**Hexokinase-3 (HXK3), Arabidopsis thaliana**

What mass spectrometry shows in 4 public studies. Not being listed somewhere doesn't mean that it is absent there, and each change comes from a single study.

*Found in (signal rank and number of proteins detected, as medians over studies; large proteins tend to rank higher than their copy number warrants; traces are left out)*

  seed: rank 3600 of 7800 (1 study)
  whole plant: rank 6200 of 10000 (1 study)

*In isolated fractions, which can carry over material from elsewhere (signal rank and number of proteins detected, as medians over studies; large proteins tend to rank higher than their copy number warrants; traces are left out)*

  seed, polysomes: rank 1200 of 5300 (1 study)
  root, plasma membrane: rank 1300 of 4800 (1 study)